**Protein content of 70S ribosome fractions from tetracycline-treated Streptomyces coelicolor ΔwblC mutant (1 to 191 of 382)**

WblC, called WhiB7 in mycobacteria, is a WhiB-like transcription factor of actinomycetes that switches on intrinsic resistance to antibiotics that target translation. A Streptomyces coelicolor strain lacking wblC was treated in early exponential growth with a sub-inhibitory dose of tetracycline (0.25 µg/ml for 2 h), an antibiotic that binds the small ribosomal subunit and blocks delivery of aminoacyl-tRNA. 70S ribosomes were then purified on a sucrose gradient and their proteins analysed.

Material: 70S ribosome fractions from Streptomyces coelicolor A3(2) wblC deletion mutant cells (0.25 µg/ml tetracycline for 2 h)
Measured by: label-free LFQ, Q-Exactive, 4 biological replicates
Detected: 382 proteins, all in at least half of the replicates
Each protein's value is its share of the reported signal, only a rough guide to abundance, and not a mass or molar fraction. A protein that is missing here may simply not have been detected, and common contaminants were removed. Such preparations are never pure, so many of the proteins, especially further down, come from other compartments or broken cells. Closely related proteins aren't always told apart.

rplB, Large ribosomal subunit protein uL2 | 4.6%
rplJ, Large ribosomal subunit protein uL10 | 3.9%
rplI, Large ribosomal subunit protein bL9 | 3.7%
rplL, Large ribosomal subunit protein bL12 | 3.3%
rplR, Large ribosomal subunit protein uL18 | 3.1%
rpsA, Small ribosomal subunit protein bS1 | 2.9%
rpsC, Small ribosomal subunit protein uS3 | 2.8%
rplM, Large ribosomal subunit protein uL13 | 2.8%
rplA, Large ribosomal subunit protein uL1 | 2.8%
rplC, Large ribosomal subunit protein uL3 | 2.7%
rplW, Large ribosomal subunit protein uL23 | 2.5%
rpsL, Small ribosomal subunit protein uS12 | 2.4%
rpsE, Small ribosomal subunit protein uS5 | 2.4%
rplF, Large ribosomal subunit protein uL6 | 2.4%
rpsB, Small ribosomal subunit protein uS2 | 2.4%
rpmC, Large ribosomal subunit protein uL29 | 2.2%
rpsJ, Small ribosomal subunit protein uS10 | 2.2%
rplD, Large ribosomal subunit protein uL4 | 2.2%
rpsD, Small ribosomal subunit protein uS4 | 2.1%
rspG, Small ribosomal subunit protein uS7 | 2.1%
rpsQ, Small ribosomal subunit protein uS17 | 2.1%
rpsM, Small ribosomal subunit protein uS13 | 2%
rpsI, Small ribosomal subunit protein uS9 | 2%
rplS, Large ribosomal subunit protein bL19 | 1.9%
rpmB1, Large ribosomal subunit protein bL28A | 1.9%
rplQ, Large ribosomal subunit protein bL17 | 1.8%
rplE, Large ribosomal subunit protein uL5 | 1.7%
rpsP, Small ribosomal subunit protein bS16 | 1.5%
rplT, Large ribosomal subunit protein bL20 | 1.4%
rpsF, Small ribosomal subunit protein bS6 | 1.4%
rpsS, Small ribosomal subunit protein uS19 | 1.3%
rplX, Large ribosomal subunit protein uL24 | 1.2%
rpsT, Small ribosomal subunit protein bS20 | 1.2%
rpsR1, Small ribosomal subunit protein bS18A | 1.1%
rplN, Large ribosomal subunit protein uL14 | 1.1%
rpsK, Small ribosomal subunit protein uS11 | 1.1%
rplO, Large ribosomal subunit protein uL15 | 1.1%
rplP, Large ribosomal subunit protein uL16 | 0.99%
rpmG2, Large ribosomal subunit protein bL33B | 0.96%
rplU, Large ribosomal subunit protein bL21 | 0.93%
rpmF1, Large ribosomal subunit protein bL32A | 0.85%
rpmD, Large ribosomal subunit protein uL30 | 0.84%
infB, Translation initiation factor IF-2 | 0.79%
rpmI, Large ribosomal subunit protein bL35 | 0.76%
rplK, Large ribosomal subunit protein uL11 | 0.76%
rpmE, Large ribosomal subunit protein bL31 | 0.74%
pepA, Probable cytosol aminopeptidase | 0.65%
rpsH, Small ribosomal subunit protein uS8 | 0.65%
rpoC, DNA-directed RNA polymerase subunit beta' | 0.65%
rplY, Large ribosomal subunit protein bL25 | 0.65%
rpmA, Large ribosomal subunit protein bL27 | 0.63%
rplV, Large ribosomal subunit protein uL22 | 0.59%
rpmJ1, Large ribosomal subunit protein bL36A | 0.47%
rpsZ, Small ribosomal subunit protein uS14B | 0.39%
rpoB, DNA-directed RNA polymerase subunit beta | 0.39%
pnp, Polyribonucleotide nucleotidyltransferase | 0.36%
rpsO, Small ribosomal subunit protein uS15 | 0.35%
infC, Translation initiation factor IF-3 | 0.33%
rpoA, DNA-directed RNA polymerase subunit alpha | 0.24%
SCO3974, DUF5926 domain-containing protein | 0.22%
SCO4470, Phosphoglycerate mutase | 0.19%
SCO4096, ATP-dependent RNA helicase | 0.18%
atpD, ATP synthase subunit beta | 0.16%
SCO6454, Nickel import system ATP-binding protein NikD | 0.14%
rho, Transcription termination factor Rho | 0.14%
SCO2594, Exopolysaccharide phosphotransferase SCO2594 | 0.14%
atpA, ATP synthase subunit alpha | 0.13%
SCO5566, ATP-dependent DNA helicase RecG | 0.12%
SCO1790, Tetratricopeptide repeat protein | 0.12%
SCO1511, DUF349 domain-containing protein | 0.12%
SCO1768, Pseudouridine synthase | 0.12%
bldKB, BldKB, putative ABC transport system lipoprotein | 0.1%
SCO4885, Lipoprotein | 0.097%
SCO5477, Oligopeptide-binding lipoprotein | 0.089%
rsfS, Ribosomal silencing factor RsfS | 0.077%
SCO4199, Heparin-binding hemagglutinin | 0.072%
mreB, Cell shape-determining protein MreB | 0.072%, found in 3 of 4
smpB, SsrA-binding protein | 0.072%
SCO5901, Uncharacterized RNA methyltransferase SCO5901 | 0.071%
SCO6743, Transcriptional accessory protein | 0.07%
SCO3375, Lsr2-like protein | 0.069%
malE, Maltose-binding protein | 0.059%
atpG, ATP synthase gamma chain | 0.057%
jag, Jag | 0.057%
SCO5178, Probable adenylyltransferase/sulfurtransferase MoeZ | 0.057%
rnj, Ribonuclease J | 0.047%
prfB, Peptide chain release factor 2 | 0.046%
SCO4559, Electron transfer oxidoreductase | 0.044%
SCO3092, Oxidoreductase | 0.041%
atpF, ATP synthase subunit b | 0.041%
ffh, Signal recognition particle protein | 0.039%
SCO1651, tRNA (adenine(58)-N(1))-methyltransferase TrmI | 0.038%
psd, Phosphatidylserine decarboxylase proenzyme | 0.038%
SCO5166, RNA helicase | 0.036%
atpH, ATP synthase subunit delta | 0.034%
SCO1512, Uncharacterized protein | 0.031%
SCO6225, Secreted protein | 0.03%
khpA, RNA-binding protein KhpA | 0.03%
SCO2952, Helicase protein | 0.028%
infA, Translation initiation factor IF-1 | 0.028%
pyrD, Dihydroorotate dehydrogenase (quinone) | 0.028%
tig, Trigger factor | 0.028%
dhsA, Succinate dehydrogenase flavoprotein subunit | 0.028%
SCO1073, Hydrogenase | 0.028%
SCO1123, Uncharacterized protein | 0.026%
SCO4934, Lipoprotein | 0.026%
bkdC1, Dihydrolipoamide acetyltransferase component of pyruvate dehydrogenase complex | 0.026%
SCO2132, phosphatidyl-myo-inositol dimannoside synthase | 0.025%
tuf1, Elongation factor Tu-1 | 0.025%
SCO2125, Endonuclease/exonuclease/phosphatase domain-containing protein | 0.024%
rnc, Ribonuclease 3 | 0.024%
topA, DNA topoisomerase 1 | 0.024%
SCO1423, Glycosyl transferase | 0.023%
SCO1152, Helicase | 0.023%
groEL2, Chaperonin GroEL 2 | 0.023%
SCO1655, Lipoprotein oligopeptide binding protein | 0.023%
SCO2599, Ribonuclease E | 0.022%
ftsH, ATP-dependent zinc metalloprotease FtsH | 0.022%
SCO3582, Secreted protein | 0.021%
SCO2137, RNA-binding protein | 0.02%
SCO3862, Membrane protein | 0.02%, found in 3 of 4
SCO2532, PhoH-like protein | 0.02%
dnaK, Chaperone protein DnaK | 0.019%
SCO2184, Transcriptional regulator | 0.019%
menG, Demethylmenaquinone methyltransferase | 0.019%
qcrA, Cytochrome bc1 complex Rieske iron-sulfur subunit | 0.019%
SCO3732, DEAD-box RNA helicase | 0.018%
hup2, DNA-binding protein HU 2 | 0.017%
SCO6644, Solute-binding lipoprotein | 0.017%
fusA, Elongation factor G 1 | 0.017%
SCO2196, Integral membrane protein | 0.017%
SCO2837, Secreted protein | 0.016%
SCO6019, Uncharacterized protein | 0.016%
SCO6776, Metallo-beta-lactamase domain-containing protein | 0.016%
rsgA, Small ribosomal subunit biogenesis GTPase RsgA | 0.015%
gatB, Aspartyl/glutamyl-tRNA(Asn/Gln) amidotransferase subunit B | 0.015%
SCO4236, tRNA/rRNA methyltransferase | 0.015%
SCO2589, Glycosyl transferase | 0.014%
prfA, Peptide chain release factor 1 | 0.014%
bkdB1, Branched-chain alpha keto acid dehydrogenase E1 beta subunit | 0.014%
cvnA1, histidine kinase | 0.013%
gluB, Glutamate binding protein | 0.013%
obg, GTPase Obg | 0.012%
SCO6009, Solute-binding protein | 0.012%
SCO3967, Conserved hypothetical membrane protein | 0.012%
SCO5857, FAD-dependent oxidoreductase | 0.012%
SCO2321, Secreted protein | 0.012%
SCO2590, Glycosyltransferase | 0.011%
ctaC, Probable cytochrome c oxidase subunit 2 | 0.011%
uvrA, UvrABC system protein A | 0.011%
SCO5738, Uncharacterized zinc protease SCO5738 | 0.0096%
SCO3966, Secreted protein | 0.0095%
groEL1, Chaperonin GroEL 1 | 0.0095%
SCO2168, PspA/IM30 family protein | 0.0093%
SCO1951, Putative gluconeogenesis factor | 0.0093%
SCO5479, Oligopeptide ABC transporter ATP-binding protein | 0.0084%
SCO5241, DAGKc domain-containing protein | 0.0083%
hpf, Ribosome hibernation promoting factor | 0.0081%
accA2, biotin carboxylase | 0.0079%
hrdB, RNA polymerase principal sigma factor HrdB | 0.0078%
hup1, DNA-binding protein HU 1 | 0.0078%
SCO1631, Probable helicase HelY | 0.0075%
bldKE, Peptide transport system ATP-binding subunit | 0.0074%
SCO5558, Acyltransferase | 0.0074%
bldKD, BldKD, putative ABC transporter intracellular ATPase subunit | 0.0073%
der, GTPase Der | 0.0072%
SCO6451, Substrate binding protein | 0.0072%
SCO3903, Alanine racemase N-terminal domain-containing protein | 0.007%
SCO5519, proline dehydrogenase | 0.007%
SCO4033, Membrane protein | 0.0067%
SCO2067, Membrane protein | 0.0067%
dhsB, Succinate dehydrogenase iron-sulfur subunit | 0.0066%
hrpA, RNA helicase | 0.0066%
pdxS, Pyridoxal 5'-phosphate synthase subunit PdxS | 0.0064%
SCO4253, Phage tail sheath family protein | 0.0064%
cvnA2, histidine kinase | 0.0064%
bkdA1, Branched-chain alpha keto acid dehydrogenase E1 alpha subunit | 0.0063%
relA, GTP pyrophosphokinase | 0.0062%
SCO3566, Hydrolase | 0.0061%
SCO2317, Methyltransferase | 0.006%
SCO2461, Secreted protein | 0.0058%
SCO3261, ATP-binding protein | 0.0058%
SCO7081, Phospholipase | 0.0058%
SCO3845, Serine/threonine protein phosphatase PstP | 0.0057%
ftsE, Cell division ATP-binding protein FtsE | 0.0057%
SCO0736, Secreted protein | 0.0056%
SCO5748, Circadian input-output histidine kinase CikA | 0.0054%
SCO6224, Secreted protein | 0.0053%
SCO0621, Rhodanese domain-containing protein | 0.0052%
SCO1857, Bifunctional protein (CbiGH) | 0.0052%
SCO1759, Transferase | 0.0051%

Ribosomal proteins of both subunits dominate the ranking. An unusual non-ribosomal protein, the cytosol aminopeptidase PepA, ranks among them, and the ribosome-assembly GTPases Obg and Der are also detected further down.